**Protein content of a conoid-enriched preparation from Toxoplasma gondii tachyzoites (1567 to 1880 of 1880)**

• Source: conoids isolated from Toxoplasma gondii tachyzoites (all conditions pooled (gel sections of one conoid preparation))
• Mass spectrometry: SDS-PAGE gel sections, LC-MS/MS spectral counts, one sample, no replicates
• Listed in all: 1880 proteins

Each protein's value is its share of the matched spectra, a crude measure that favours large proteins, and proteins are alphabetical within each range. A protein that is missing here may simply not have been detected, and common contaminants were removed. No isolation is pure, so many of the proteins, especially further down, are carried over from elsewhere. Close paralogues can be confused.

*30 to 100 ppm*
symbol	description
AP2XI2	AP2 domain transcription factor AP2XI-2
ARP4A	Actin-related protein ARP4A
CDPK3	Calcium-dependent protein kinase 1
GRA15	Dense granule protein GRA15
HAT1	histone acetyltransferase
MIC9	Microneme protein MIC9
NUF2	Kinetochore protein NUF2
POLR1A	DNA-directed RNA polymerase subunit
POLR1B	DNA-directed RNA polymerase subunit beta
POLR2C	DNA-directed RNA polymerase II RPB3
POLR3A	DNA-directed RNA polymerase subunit
RPA12	DNA-directed RNA polymerase I subunit RPA12
RPL39	Ribosomal protein RPL39
RPS30	40S ribosomal protein S30
SRS11	SAG-related sequence SRS11
SRS33	SAG-related sequence SRS33
TCEA1	Transcription elongation factor A TFIIS
TGME49_200280	WD domain, G-beta repeat-containing protein
TGME49_200460	Uncharacterized protein
TGME49_201380	chorismate synthase
TGME49_201520	Protein phosphatase 2C domain-containing protein
TGME49_202350	Large ribosomal subunit protein bL21m
TGME49_203490	GNL3L/Grn1 GTPase
TGME49_203540	RNA binding protein, putative
TGME49_204550	AMP-dependent synthetase/ligase domain-containing protein
TGME49_205220	U5 snRNP-associated subunit, putative
TGME49_205670	SF-assemblin/beta giardin protein
TGME49_205700	peptidylprolyl isomerase
TGME49_206450	Autophagy-related cysteine peptidase atg4, putative
TGME49_207120	Sad1/UNC family protein
TGME49_207430	DEAD box protein 1
TGME49_207450	RNA-splicing ligase RtcB homolog
TGME49_207800	Uncharacterized protein
TGME49_207990	Putative rRNA methyltransferase
TGME49_208350	RRM domain-containing protein
TGME49_209450	Oxidation resistance protein 1
TGME49_209500	Uncharacterized protein
TGME49_209700	Uncharacterized protein
TGME49_209945	Transmembrane protein
TGME49_209970	Spc97 / Spc98 family protein
TGME49_210730	ATP-dependent hsl protease ATP-binding subunit hslU, putative
TGME49_210778	Hemimethylated DNA binding domain-containing protein
TGME49_211020	RNA recognition motif-containing protein
TGME49_211240	peptidyl-tRNA hydrolase
TGME49_211890	RAP domain-containing protein
TGME49_212725	Uncharacterized protein
TGME49_212820	Ubiquitin family protein
TGME49_212960	Pre-mRNA-splicing regulator WTAP
TGME49_213420	RAP domain-containing protein
TGME49_213790	CRAL/TRIO domain protein
TGME49_213890	Myb family DNA-binding domain-containing protein
TGME49_214140	Uncharacterized protein
TGME49_214310	Uncharacterized protein
TGME49_215160	CRAL-TRIO domain-containing protein
TGME49_215360	Transmembrane protein
TGME49_216120	Uncharacterized protein
TGME49_216650	S15 sporozoite-expressed protein
TGME49_217000	Uncharacterized protein
TGME49_217020	ATPase, AFG1 family protein
TGME49_217050	ADA2-A transcriptional co-activator SAGA component
TGME49_217590	50S ribosomal protein L17, putative
TGME49_217790	S1 RNA binding domain-containing protein
TGME49_218070	Nucleolar complex-associated protein 3 N-terminal domain-containing protein
TGME49_218220	Cyclin-dependent kinase 2 homolog
TGME49_218760	SNAP protein (Soluble N-ethylmaleimide-sensitive factor Attachment Protein), putative
TGME49_219080	Edge expressed protein, putative
TGME49_219200	DEAD/DEAH box RNA helicase family protein
TGME49_219770	Ribosomal protein S12, mitochondrial
TGME49_220140	EF hand domain-containing protein
TGME49_220260	RecQ-mediated genome instability protein 1
TGME49_220890	Transmembrane protein
TGME49_221210	Peptidyl-prolyl cis-trans isomerase
TGME49_221970	DUF2423 domain-containing protein
TGME49_222000	Brix domain-containing protein
TGME49_223590	proteasome endopeptidase complex
TGME49_223620	Golgi SNARE, putative
TGME49_224860	Exosome component 2, putative
TGME49_225050	Adenosylhomocysteinase
TGME49_225120	Uncharacterized protein
TGME49_225200	Trichohyalin
TGME49_225270	Uncharacterized protein
TGME49_225330	Transmembrane protein
TGME49_225380	Uncharacterized protein
TGME49_225560	Uncharacterized protein
TGME49_226320	KHDC4/BBP-like KH-domain type I domain-containing protein
TGME49_226640	Protein yippee-like
TGME49_226790	ABC transporter, ATP-binding domain-containing protein
TGME49_227840	Memo family protein
TGME49_227960	PCI domain-containing protein
TGME49_227990	Uncharacterized protein
TGME49_228210	26S proteasome regulatory subunit
TGME49_229180	HEAT repeat-containing protein
TGME49_229280	Uncharacterized protein
TGME49_229620	Uncharacterized protein
TGME49_230220	Uncharacterized protein
TGME49_230980	Myosin I
TGME49_231000	Phosphatidylcholine transfer protein
TGME49_231170	Structural maintenance of chromosomes protein
TGME49_232000	Transmembrane protein
TGME49_232020	Transmembrane protein
TGME49_232190	Sec7 domain-containing protein
TGME49_232380	WD domain, G-beta repeat-containing protein
TGME49_233160	Homeodomain-like domain protein
TGME49_233170	Uncharacterized protein
TGME49_233190	SKIP/SNW domain-containing protein
TGME49_233540	Transporter, major facilitator family protein
TGME49_234280	AMP deaminase
TGME49_235402	CorA family Mg2+ transporter protein
TGME49_235420	Uncharacterized protein
TGME49_235750	non-specific serine/threonine protein kinase
TGME49_235990	Uncharacterized protein
TGME49_236080	Replication factor-a protein 1 (Rpa1) subfamily protein
TGME49_236570	Lysine decarboxylase family protein
TGME49_236860	Haloacid dehalogenase family hydrolase domain-containing protein
TGME49_236870	Transmembrane protein
TGME49_236910	U2 snRNP auxiliary factor, putative
TGME49_237460	Der1-like family protein
TGME49_237520	SANT domain-containing protein
TGME49_238180	26s proteasome regulatory complex subunit, putative
TGME49_238390	Transmembrane protein
TGME49_240440	Transmembrane protein
TGME49_240520	Oligomerization domain protein
TGME49_241240	Transmembrane protein
TGME49_242010	Glucose inhibited division protein A subfamily protein
TGME49_242800	Ribosome biogenesis protein NSA2 homolog
TGME49_243410	peptidylprolyl isomerase
TGME49_243430	OTU family cysteine protease
TGME49_243760	TLC domain-containing protein
TGME49_244550	Transmembrane protein
TGME49_246178	Sulfite exporter TauE/SafE protein
TGME49_246600	ABC1 family protein
TGME49_247690	P-type phospholipid transporter
TGME49_248250	Translation initiation factor IF-2, putative
TGME49_248510	Chorein N-terminal domain-containing protein
TGME49_248690	Uncharacterized protein
TGME49_249360	RED family protein
TGME49_249370	Translation initiation factor SUI1, putative
TGME49_249590	Proteasome subunit alpha type
TGME49_249610	MIF4G-like type 2 domain-containing protein
TGME49_249720	ATP synthase F0 subunit 9, putative
TGME49_250330	DDRGK domain protein
TGME49_250700	Uncharacterized protein
TGME49_250830	SAC3/GANP family protein
TGME49_251640	Ubiquitin-conjugating enzyme subfamily protein
TGME49_252340	Uncharacterized protein
TGME49_252380	PhoD-like phosphatase metallophosphatase domain-containing protein
TGME49_252480	Uncharacterized protein
TGME49_253520	U3 small nucleolar RNA-associated protein 6 protein
TGME49_253690	Transmembrane protein
TGME49_253880	Elongation of fatty acids protein
TGME49_254230	Uncharacterized protein
TGME49_254260	COX19 cytochrome c oxidase assembly family protein
TGME49_254410	Protein phosphatase
TGME49_254470	Transmembrane protein
TGME49_254610	Mitochondrial import inner membrane translocase subunit
TGME49_254650	Zinc finger protein
TGME49_254810	RNA-editing substrate-binding complex 6 protein domain-containing protein
TGME49_254870	Uncharacterized protein
TGME49_255060	Cytochrome b
TGME49_255300	Uncharacterized protein
TGME49_255350	ATPase, putative
TGME49_255670	Methyltransferase domain-containing protein
TGME49_256010	Uncharacterized protein
TGME49_256970	H(+)-transporting two-sector ATPase
TGME49_256990	glycine--tRNA ligase
TGME49_257040	TB2/DP1, HVA22 family protein
TGME49_257090	Nascent polypeptide-associated complex subunit beta
TGME49_257730	Methionine aminopeptidase
TGME49_258030	DNA polymerase
TGME49_258540	Phosphoglycerate mutase family protein
TGME49_258560	Transmembrane protein
TGME49_258980	Cell differentiation protein RCD1
TGME49_259830	diacylglycerol kinase (ATP)
TGME49_259850	RRM domain-containing protein
TGME49_259950	carbonic anhydrase
TGME49_260450	DEAD/DEAH box helicase domain-containing protein
TGME49_261210	26s proteasome subunit p55, putative
TGME49_261475	Uncharacterized protein
TGME49_261850	Helicase, putative
TGME49_262400	Lipase
TGME49_262430	4-hydroxy-3-methylbut-2-en-1-yl diphosphate synthase
TGME49_262960	U1 snRNP-associated protein Usp106, putative
TGME49_263430	3-hydroxyisobutyrate dehydrogenase
TGME49_263440	Ribosome biogenesis protein NOP53
TGME49_263500	Vacuolar protein sorting-associated protein 26, putative
TGME49_263720	HMG (High mobility group) box domain-containing protein
TGME49_263870	glutamate--tRNA ligase
TGME49_264060	PCI domain-containing protein
TGME49_264600	Transmembrane protein
TGME49_264720	Uncharacterized protein
TGME49_265410	Pre-mRNA-processing factor 17
TGME49_266030	Pre-mRNA-splicing factor 38
TGME49_266110	DEAD/DEAH box helicase domain-containing protein
TGME49_266400	Nucleolar protein 9
TGME49_266850	Ubiquinone biosynthesis O-methyltransferase, mitochondrial
TGME49_267040	DUF6832 domain-containing protein
TGME49_267450	Alpha-tubulin suppressor protein
TGME49_267560	Folate-binding protein YgfZ protein
TGME49_267650	Uncharacterized protein
TGME49_267690	Transmembrane protein
TGME49_267740	Transmembrane protein
TGME49_268950	HTH La-type RNA-binding domain-containing protein
TGME49_269250	Mov34/MPN/PAD-1 family protein
TGME49_269840	Proteasome regulatory subunit
TGME49_269950	Thioredoxin domain-containing protein
TGME49_270620	ATP-dependent RNA helicase
TGME49_270770	PWI domain-containing protein
TGME49_270840	Poly [ADP-ribose] polymerase
TGME49_270880	RNA recognition motif-containing protein
TGME49_270975	Uncharacterized protein
TGME49_271250	K Homology domain-containing protein
TGME49_271270	Transmembrane protein
TGME49_271935	Uncharacterized protein
TGME49_272010	H/ACA ribonucleoprotein complex subunit
TGME49_272210	Methyltransferase
TGME49_272370	Transmembrane protein
TGME49_272380	Transmembrane protein
TGME49_272400	Casein kinase II subunit beta
TGME49_272660	Inhibitor of cysteine protease 2
TGME49_275460	Transmembrane protein
TGME49_275490	Uncharacterized protein
TGME49_276170	Phosphatidylinositol 3-and 4-kinase
TGME49_276910	ER lumen protein-retaining receptor
TGME49_277030	Isoleucyl-tRNA synthetase, putative
TGME49_277090	Carrier superfamily protein
TGME49_277895	Ubiquitin carboxyl-terminal hydrolase
TGME49_278630	Tetratricopeptide repeat-containing protein
TGME49_278670	Ubiquitin-conjugating enzyme subfamily protein
TGME49_281630	hydroxyacylglutathione hydrolase
TGME49_282140	Cwf21 protein
TGME49_282170	CRAL/TRIO domain protein
TGME49_284630	Uncharacterized protein
TGME49_284645	Uncharacterized protein
TGME49_285830	Transmembrane protein
TGME49_285850	peptidylprolyl isomerase
TGME49_286050	Tic22-like family protein
TGME49_286410	RNA-editing substrate-binding complex 6 protein domain-containing protein
TGME49_286510	GPI biosynthesis family Pig-F protein
TGME49_286790	Nuclear factor NF2
TGME49_288290	Uncharacterized protein
TGME49_288350	NF-kappa-B-activating protein C-terminal domain-containing protein
TGME49_288570	Uncharacterized protein
TGME49_288840	Transmembrane protein
TGME49_289550	WD domain, G-beta repeat-containing protein
TGME49_289700	Uncharacterized protein
TGME49_290270	SPRY domain-containing protein
TGME49_290460	RAP domain-containing protein
TGME49_290678	Transmembrane protein
TGME49_290890	Carbonyl reductase 1, putative
TGME49_291800	ADP-ribosylation factor family protein
TGME49_293000	Phosphodiesterase
TGME49_293060	SPRY domain-containing protein
TGME49_293310	Ribosomal protein L20, putative
TGME49_293400	Transmembrane protein
TGME49_293470	Immune mapped protein 2 N-terminal domain-containing protein
TGME49_294010	Threonylcarbamoyl-AMP synthase
TGME49_294290	Derlin
TGME49_294970	Uncharacterized protein
TGME49_295040	HEAT repeat-containing protein
TGME49_295080	Uncharacterized protein
TGME49_295710	HECT-type E3 ubiquitin transferase
TGME49_297940	Single-strand binding protein
TGME49_300120	Aminotransferase, class V superfamily protein
TGME49_300240	Syntaxin 6, n-terminal protein
TGME49_300310	26S proteasome regulatory subunit, S6a family AAA ATpase
TGME49_300611	Ribosomal protein L14
TGME49_300700	Ribosomal protein S2, putative
TGME49_302055	Small ribosomal subunit protein uS12c
TGME49_302057	Ribosomal protein S7
TGME49_304470	Oxidoreductase, putative
TGME49_305040	HEAT repeat-containing protein
TGME49_305120	Transporter, solute:sodium symporter (SSS) family protein
TGME49_305590	ABC transporter transmembrane region domain-containing protein
TGME49_306330	Phospholipase
TGME49_306380	U1 zinc finger protein
TGME49_306560	Nucleoporin FG repeat region protein
TGME49_306600	RNA recognition motif-containing protein
TGME49_307570	Glycerol-3-phosphate dehydrogenase
TGME49_308930	50S ribosomal protein L33, putative
TGME49_309010	Elongation factor P, putative
TGME49_309080	Uncharacterized protein
TGME49_309250	AT hook motif-containing protein
TGME49_309370	Adaptin n terminal region domain-containing protein
TGME49_309740	Small nuclear ribonucleoprotein Sm D3
TGME49_309885	Uncharacterized protein
TGME49_310050	RNA recognition motif-containing protein
TGME49_310150	AMP-binding enzyme domain-containing protein
TGME49_310350	GPI inositol-deacylase
TGME49_311310	Serine/threonine-protein phosphatase
TGME49_311840	Transmembrane protein
TGME49_312260	WD domain, G-beta repeat-containing protein
TGME49_312430	60 kDa inner membrane protein
TGME49_313130	Nop14-like family protein
TGME49_313700	Uncharacterized protein
TGME49_313930	Transmembrane protein
TGME49_314418	AP complex subunit sigma
TGME49_314430	protein-tyrosine-phosphatase
TGME49_314690	Phosphatidate cytidylyltransferase, mitochondrial
TGME49_314710	Carrier superfamily protein
TGME49_314830	Splicing factor subunit
TGME49_315620	V-type proton ATPase subunit C
TGME49_315700	GYF domain-containing protein
TGME49_315750	Uncharacterized protein
TGME49_315860	ubiquitinyl hydrolase 1
TGME49_315940	Rhoptry protein, putative
TGME49_316600	Transmembrane protein
TGME49_319658	CBF/Mak21 family protein
TGME49_320450	Ribosome biogenesis regulatory protein
TGME49_320490	N-acyl-phosphatidylethanolamine-hydrolyzing phospholipase D family protein
TGME49_320570	Elongation factor Tu, putative
TGME49_320760	Uncharacterized protein
TGME49_321660	Mannosyltransferase
TGME49_322000	Myosin-light-chain kinase
UFD1AP	Ubiquitin fusion degradation protein UFD1AP